## Bovine lens cortex insoluble proteins: outer region 1 versus outer region 2 (1 to 191 of 383)

Bovine lens cortex was sampled by laser capture microdissection. The outer cortex was split into two zones, set using a dye penetration experiment that marks an extracellular diffusion barrier between fiber cells, and the insoluble protein fractions of the two zones are compared here. Lens fibers are laid down continuously at the surface and mature as newer cells bury them, gradually losing their ribosomes, endoplasmic reticulum and other organelles.

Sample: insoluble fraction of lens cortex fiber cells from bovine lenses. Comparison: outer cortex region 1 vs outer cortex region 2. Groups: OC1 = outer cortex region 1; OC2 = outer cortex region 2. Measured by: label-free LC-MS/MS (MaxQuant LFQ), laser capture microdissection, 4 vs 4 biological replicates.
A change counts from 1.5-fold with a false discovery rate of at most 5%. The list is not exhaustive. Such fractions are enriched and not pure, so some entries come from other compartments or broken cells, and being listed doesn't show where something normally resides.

Of 1203 proteins compared, 216 were higher and 167 lower in “OC1” than in “OC2”.

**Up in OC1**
Argininosuccinate synthase (ASS1): 170×, 3/3 agree, q=6e-06; Fibrillin-1 (FBN1): 40×, 2/2 agree, q=0.0006; Sodium/potassium-transporting ATPase subunit alpha-1 (ATP1A1): 23×, 4/4 agree, q=0.0002; Ceruloplasmin (CP): 15×, 4/4 agree, q=7e-05; Endoplasmin (HSP90B1): 14×, 4/4 agree, q=0.0002; Cytoskeleton associated protein 4 (CKAP4): 12×, 4/4 agree, q=4e-05; Wnt ligand secretion mediator (WLS): 12×, 4/4 agree, q=0.0002; Fatty acid synthase (FASN): 12×, 4/4 agree, q=0.0002.
Dolichyl-diphosphooligosaccharide--protein glycosyltransferase subunit 2 (RPN2): 8.6×, 4/4 agree, q=0.001; Solute carrier family 22 member 4 (SLC22A4): 7.7×, 2/2 agree, q=0.003; Phosphoserine aminotransferase (PSAT1): 7.5×, 3/3 agree, q=0.0006; ATP-citrate synthase (ACLY): 7.5×, 2/2 agree, q=0.01; Myosin heavy chain 14 (MYH14): 7.1×, 3/3 agree, q=0.02; High density lipoprotein binding protein (HDLBP): 6.9×, 3/3 agree, q=0.002; Large ribosomal subunit protein uL16 (RPL10/RPL10L): 6.8×, 4/4 agree, q=0.0002; Large ribosomal subunit protein uL13 (RPL13A): 6.6×, 4/4 agree, q=0.001.
Carbonic anhydrase 14 (CA14): 6.5×, 4/4 agree, q=0.004; Aldo-keto reductase family 1 member B1 (AKR1B1): 6.5×, 4/4 agree, q=0.0006; Leucine rich repeat containing 47 (LRRC47): 6.5×, 3/3 agree, q=0.002; Serpin H1 (SERPINH1): 6.4×, 3/3 agree, q=0.0005; EMAP like 4 (EML4): 6.3×, 4/4 agree, q=0.002; Large ribosomal subunit protein eL15 (RPL15): 5.8×, 4/4 agree, q=0.003; Ras association (RalGDS/AF-6) and pleckstrin homology domains 1 (RAPH1): 5.6×, 2/2 agree, q=0.01; Rho-associated protein kinase 2 (ROCK2): 5.4×, 4/4 agree, q=0.001.
Protein disulfide-isomerase A3 (PDIA3): 5.4×, 4/4 agree, q=0.0004; Lectin, mannose binding 1 (LMAN1): 5.2×, 3/3 agree, q=0.001; 5-nucleotidase domain containing 2 (NT5DC2): 5.2×, 4/4 agree, q=0.0007; Calreticulin (CALR): 5.1×, 3/3 agree, q=0.02; Niban apoptosis regulator 1 (NIBAN1): 4.9×, 2/2 agree, q=0.02; Nuclear mitotic apparatus protein 1 (NUMA1): 4.8×, 4/4 agree, q=0.006; Adipogenesis regulatory factor (ADIRF): 4.8×, 4/4 agree, q=0.002; Small ribosomal subunit protein uS19 (RPS15): 4.8×, 2/2 agree, q=0.006.
Large ribosomal subunit protein eL19 (RPL19): 4.7×, 4/4 agree, q=0.0007; Small ribosomal subunit protein uS12 (RPS23): 4.7×, 4/4 agree, q=0.0006; Protein tyrosine phosphatase non-receptor type 23 (PTPN23): 4.5×, 4/4 agree, q=0.005; Uncharacterized protein (RPL22): 4.5×, 3/3 agree, q=0.002; 60S ribosomal protein L21 (RPL21): 4.4×, 4/4 agree, q=0.003; Large ribosomal subunit protein uL23 (RPL23A): 4.4×, 4/4 agree, q=0.0007; Glucosidase II alpha subunit (GANAB): 4.3×, 4/4 agree, q=0.001; Very-long-chain (3R)-3-hydroxyacyl-CoA dehydratase 3 (HACD3): 4.3×, 2/2 agree, q=0.03.
Large ribosomal subunit protein uL29 (RPL35): 4.2×, 4/4 agree, q=0.0006; Small ribosomal subunit protein eS17 (RPS17): 4.2×, 3/3 agree, q=0.003; Large ribosomal subunit protein eL29 (RPL29): 4.1×, 4/4 agree, q=0.005; Large ribosomal subunit protein eL27 (RPL27): 4.1×, 4/4 agree, q=0.001; FERMT2 protein (FERMT2): 4.1×, 3/3 agree, q=0.003; Large ribosomal subunit protein eL14 (RPL14): 4×, 3/3 agree, q=0.003; Small ribosomal subunit protein eS26 (RPS26): 4×, 4/4 agree, q=0.0005; Small ribosomal subunit protein eS30 (FAU): 4×, 4/4 agree, q=0.0008.
Dolichyl-diphosphooligosaccharide--protein glycosyltransferase 48 kDa subunit (DDOST): 4×, 4/4 agree, q=0.001; Transgelin-2 (TAGLN2): 4×, 4/4 agree, q=0.0008; 15 kDa phosphoprotein enriched in astrocytes (PEA15): 4×, 4/4 agree, q=0.0006; Large ribosomal subunit protein eL20 (RPL18A): 4×, 4/4 agree, q=0.0006; Large ribosomal subunit protein eL8 (RPL7A): 4×, 4/4 agree, q=0.0004; Isocitrate dehydrogenase [NADP] cytoplasmic (IDH1): 3.9×, 4/4 agree, q=0.003; Large ribosomal subunit protein uL2 (RPL8): 3.9×, 4/4 agree, q=0.004; C-1-tetrahydrofolate synthase, cytoplasmic (MTHFD1): 3.8×, 4/4 agree, q=0.001.
Large ribosomal subunit protein uL18 (RPL5): 3.7×, 2/2 agree, q=0.01; Thymosin beta-4 (TMSB4): 3.7×, 4/4 agree, q=0.003; Microtubule actin crosslinking factor 1 (MACF1): 3.7×, 4/4 agree, q=0.0002; Palladin, cytoskeletal associated protein (PALLD): 3.6×, 4/4 agree, q=0.006; Large ribosomal subunit protein eL38 (RPL38): 3.6×, 4/4 agree, q=0.001; Small ribosomal subunit protein eS1 (RPS3A): 3.5×, 4/4 agree, q=0.0008; Small ribosomal subunit protein eS24 (RPS24): 3.5×, 4/4 agree, q=0.001; Myosin-10 (MYH10): 3.5×, 4/4 agree, q=0.002.
Large ribosomal subunit protein uL22 (RPL17): 3.5×, 4/4 agree, q=0.002; Large ribosomal subunit protein eL33 (RPL35A): 3.4×, 4/4 agree, q=0.001; Hsp90 co-chaperone Cdc37 (CDC37): 3.4×, 4/4 agree, q=0.0009; SERPINE1 mRNA binding protein 1 (SERBP1): 3.4×, 4/4 agree, q=0.002; Large ribosomal subunit protein eL30 (RPL30): 3.4×, 4/4 agree, q=0.002; Syntaxin-7 (STX7): 3.4×, 4/4 agree, q=0.0007; Large ribosomal subunit protein eL43 (RPL37A): 3.4×, 3/3 agree, q=0.01; Platelet-activating factor acetylhydrolase IB subunit alpha2 (PAFAH1B2P68402): 3.3×, 4/4 agree, q=0.006.
Large ribosomal subunit protein eL32 (RPL32): 3.3×, 2/2 agree, q=0.04; Large ribosomal subunit protein uL24 (RPL26): 3.3×, 4/4 agree, q=0.001; Large ribosomal subunit protein eL13 (RPL13): 3.2×, 4/4 agree, q=0.0009; Dolichyl-diphosphooligosaccharide--protein glycosyltransferase subunit 1 (RPN1): 3.2×, 4/4 agree, q=0.007; 60S acidic ribosomal protein P0 (RPLP0): 3.2×, 4/4 agree, q=0.0008; Small ribosomal subunit protein eS6 (RPS6): 3.2×, 4/4 agree, q=0.0006; Small ribosomal subunit protein eS7 (RPS7): 3.1×, 4/4 agree, q=0.002; Small ribosomal subunit protein uS13 (RPS18): 3.1×, 4/4 agree, q=0.001.
FRY like transcription coactivator (FRYL): 3.1×, 2/2 agree, q=0.04; KIAA1217 (KIAA1217): 3.1×, 4/4 agree, q=0.003; LOC789567 protein (HSD17B12): 3.1×, 4/4 agree, q=0.004; Erythrocyte membrane protein band 4.1 like 3 (EPB41L3): 3.1×, 4/4 agree, q=0.002; Protein disulfide-isomerase A4 (PDIA4): 3×, 3/3 agree, q=0.006; Dolichyl-diphosphooligosaccharide--protein glycosyltransferase subunit STT3A (STT3A): 3×, 3/3 agree, q=0.005; Large ribosomal subunit protein eL6 (RPL6): 3×, 4/4 agree, q=0.0007; Elongation factor 1-delta (EEF1D): 3×, 4/4 agree, q=0.02.
Formin-like protein 2 (FMNL2): 3×, 4/4 agree, q=0.003.

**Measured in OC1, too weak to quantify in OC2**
Membrane-associated progesterone receptor component 1 (PGRMC1): 4/4 replicates; Large ribosomal subunit protein P2 (RPLP2): 4/4 replicates; BTB domain-containing protein (IVNS1ABP): 4/4 replicates; Sodium- and chloride-dependent glycine transporter 1 (SLC6A9): 4/4 replicates; Endoplasmic reticulum resident protein 44 (ERP44): 4/4 replicates; Prolyl 4-hydroxylase subunit alpha-1 (P4HA1): 4/4 replicates; CAAX prenyl protease (ZMPSTE24): 4/4 replicates; Procollagen-lysine 5-dioxygenase (PLOD2): 4/4 replicates; Proteasome activator complex subunit 2 (PSME2): 4/4 replicates; Oxysterol-binding protein (OSBPL10): 4/4 replicates; Trans-golgi network protein 2 (F6RJ01): 4/4 replicates.

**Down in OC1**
Lengsin, lens protein with glutamine synthetase domain (LGSN): 390×, 4/4 agree, q=7e-06; Chloride intracellular channel protein 5 (CLIC5): 170×, 3/3 agree, q=2e-06; Lactase like (LCTL): 30×, 4/4 agree, q=1e-06; Pyr_redox_2 domain-containing protein (SQOR): 20×, 2/2 agree, q=0.0005; PLEKHF1 protein (PLEKHF1): 15×, 3/3 agree, q=0.0005; Gamma-crystallin B (CRYGB/CRYGA): 12×, 4/4 agree, q=0.001; Histone H1.0 (H1-0): 8.9×, 2/2 agree, q=0.001; N-myc downstream-regulated gene 1 protein (NDRG1): 7.4×, 4/4 agree, q=0.0001; G protein-coupled receptor class C group 5 member B (GPRC5B): 7.3×, 2/2 agree, q=0.002.
Integrin alpha-2 (ITGA2): 7×, 4/4 agree, q=0.0006; PDZ and LIM domain protein 4 (PDLIM4): 6×, 3/3 agree, q=0.001; Beta/gamma crystallin 'Greek key' domain-containing protein (LOC538688): 6×, 3/3 agree, q=0.005; Elongation factor 1-alpha 2 (EEF1A2): 5.9×, 2/2 agree, q=0.008; Solute carrier family 25 member 13 (SLC25A13): 5.6×, 3/3 agree, q=0.002; Pyrroline-5-carboxylate reductase 1, mitochondrial (PYCR1/PYCR2): 5.5×, 3/3 agree, q=0.001; Brain acid soluble protein 1 (BASP1): 5.5×, 4/4 agree, q=7e-05; Tight junction protein 1 (TJP1): 5.3×, 4/4 agree, q=0.0009; LRRC20 protein (LRRC20): 5.3×, 3/3 agree, q=0.001.
Protein kinase C and casein kinase substrate in neurons 3 (PACSIN3): 4.8×, 4/4 agree, q=0.0001; Heat shock protein beta-1 (HSPB1): 4.8×, 4/4 agree, q=0.001; Lens fiber membrane intrinsic protein (LIM2): 4.6×, 4/4 agree, q=0.0005; Paralemmin (PALM): 4.3×, 4/4 agree, q=7e-05; Heterochromatin protein 1-binding protein 3 (HP1BP3): 4.1×, 4/4 agree, q=0.0008; Filensin (BFSP1): 4.1×, 4/4 agree, q=0.0008; Bisphosphoglycerate mutase (BPGM): 4×, 4/4 agree, q=0.0005; Lens fiber major intrinsic protein (MIP): 3.9×, 4/4 agree, q=0.0001; Ubiquitinyl hydrolase 1 (VCPIP1): 3.8×, 4/4 agree, q=0.02.
Transmembrane protein 47 (TMEM47): 3.8×, 4/4 agree, q=0.0007; Flotillin-2 (FLOT2): 3.8×, 4/4 agree, q=0.0002; Phakinin (BFSP2): 3.7×, 4/4 agree, q=0.0008; Drebrin-like protein (DBNL): 3.6×, 4/4 agree, q=0.002; 3-ketoacyl-CoA thiolase, mitochondrial (ACAA2): 3.3×, 4/4 agree, q=0.0007; Adenylosuccinate synthetase isozyme 1 (ADSS1): 3.3×, 4/4 agree, q=0.001; Dishevelled associated activator of morphogenesis 1 (DAAM1): 3.3×, 2/2 agree, q=0.03; Flotillin-1 (FLOT1): 3.3×, 4/4 agree, q=0.0002; Major prion protein (PRNP): 3.3×, 4/4 agree, q=0.002.
SEC14-like protein 2 (SEC14L2): 3.2×, 4/4 agree, q=0.0006; Ubiquitinyl hydrolase 1 (OTUD7B): 3.2×, 4/4 agree, q=0.002; Gap junction alpha-3 protein (GJA3): 3.1×, 4/4 agree, q=0.0002; Tudor domain-containing protein 7 (TDRD7): 3.1×, 4/4 agree, q=0.0006; Sorbin and SH3 domain containing 1 (SORBS1): 3.1×, 4/4 agree, q=0.009; Leukocyte surface antigen CD47 (CD47): 3×, 2/2 agree, q=0.02; Probable E3 ubiquitin-protein ligase makorin-2 (MKRN2): 3×, 3/3 agree, q=0.05; ADAM metallopeptidase domain 9 (ADAM9): 3×, 2/2 agree, q=0.03; Paralemmin 2 (PALM2): 2.8×, 4/4 agree, q=0.0005.
Receptor protein-tyrosine kinase (EPHA2): 2.8×, 4/4 agree, q=0.003; CD58 molecule (CD58): 2.8×, 3/3 agree, q=0.007; Glycolipid transfer protein (GLTP): 2.8×, 4/4 agree, q=0.002; Single-pass membrane protein with coiled-coil domains 3 (SMCO3): 2.8×, 4/4 agree, q=0.0008; Alpha N-catenin (CTNNA2): 2.7×, 4/4 agree, q=0.0007; Small monomeric GTPase (RALA): 2.7×, 4/4 agree, q=0.001; Protein phosphatase methylesterase 1 (PPME1): 2.7×, 4/4 agree, q=0.004; Retinol dehydrogenase 16 (all-trans) (RDH16): 2.7×, 3/3 agree, q=0.01; Acetyl-CoA acetyltransferase, mitochondrial (ACAT1): 2.7×, 4/4 agree, q=0.007.
Four and a half LIM domains 1 (FHL1): 2.6×, 4/4 agree, q=0.0008; ADP-ribosylation factor 6 (ARF6): 2.6×, 4/4 agree, q=0.003; Uncharacterized protein (LSAMP): 2.6×, 4/4 agree, q=0.005; Ras-related C3 botulinum toxin substrate 1 (RAC1/RAC2): 2.5×, 4/4 agree, q=0.002; Caveolin-1 (CAV1): 2.5×, 4/4 agree, q=0.002; Radixin (RDX/MSN): 2.5×, 4/4 agree, q=0.003; Non-selective voltage-gated ion channel VDAC1 (VDAC1): 2.5×, 4/4 agree, q=0.0007; KRAS proto-oncogene, GTPase (KRAS): 2.4×, 4/4 agree, q=0.0009; Cytochrome c oxidase subunit NDUFA4 (NDUFA4): 2.4×, 4/4 agree, q=0.003.
Cell adhesion molecule 2 (CADM2): 2.4×, 4/4 agree, q=0.003; Sidekick cell adhesion molecule 2 (SDK2): 2.3×, 4/4 agree, q=0.002; Syntrophin beta 1 (SNTB1): 2.3×, 3/3 agree, q=0.02; ATP synthase peripheral stalk subunit d, mitochondrial (ATP5PD): 2.3×, 3/3 agree, q=0.02; Spectrin alpha, non-erythrocytic 1 (SPTAN1): 2.3×, 4/4 agree, q=0.0006; PGM5 protein (PGM5): 2.3×, 4/4 agree, q=0.001; Coxsackievirus and adenovirus receptor homolog (CXADR): 2.3×, 4/4 agree, q=0.0007; Spectrin beta chain (SPTBN1): 2.3×, 4/4 agree, q=0.0008; Histone H2B type 1 (H2BC12/H2BC15): 2.3×, 4/4 agree, q=0.001.
Vesicle-associated membrane protein 3 (VAMP3): 2.3×, 4/4 agree, q=0.002; Guanine nucleotide-binding protein G(s) subunit alpha isoforms short (GNAS): 2.3×, 4/4 agree, q=0.004; Aspartate aminotransferase, mitochondrial (GOT2): 2.2×, 4/4 agree, q=0.01; Sorcin (SRI): 2.2×, 4/4 agree, q=0.006; Neuronal cell adhesion molecule (NRCAM): 2.2×, 4/4 agree, q=0.001; ANK_REP_REGION domain-containing protein (A0A3Q1MJH6): 2.2×, 4/4 agree, q=0.0008; Histone H4 (A0A3Q1MDT7): 2.2×, 4/4 agree, q=0.0008; Charged multivesicular body protein 6 (CHMP6): 2.1×, 4/4 agree, q=0.006; Trifunctional enzyme subunit beta, mitochondrial (HADHB): 2.1×, 4/4 agree, q=0.01.
Glutathione peroxidase 1 (GPX1): 2.1×, 4/4 agree, q=0.02; Histone H2A type 2-C (H2AC20/H2AJ): 2.1×, 4/4 agree, q=0.001; NudC domain containing 3 (NUDCD3): 2.1×, 4/4 agree, q=0.03; Glutathione S-transferase 3, mitochondrial (MGST3): 2.1×, 4/4 agree, q=0.03; Protein-L-isoaspartate(D-aspartate) O-methyltransferase (PCMT1): 2.1×, 4/4 agree, q=0.006; Gap junction protein (GJA8): 2.1×, 4/4 agree, q=0.006; Prohibitin 1 (PHB1): 2.1×, 4/4 agree, q=0.003.

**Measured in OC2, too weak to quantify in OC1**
Baculoviral IAP repeat containing 7 (BIRC7): 4/4 replicates; Secretory carrier-associated membrane protein (SCAMP1): 4/4 replicates; Eukaryotic translation initiation factor 5B (EIF5B): 4/4 replicates.

Region 1 is richer in ribosomal proteins and endoplasmic reticulum proteins such as endoplasmin, calreticulin, PDIA3 and serpin H1, which fits younger fibers that still hold organelles. Region 2 has more lengsin, CLIC5, lactase-like protein, gamma-crystallin B, MIP, LIM2 and filensin, all associated with maturing fibers. The higher fibrillin-1 and Na/K-ATPase alpha-1 in region 1 may partly reflect its closeness to the capsule and epithelium.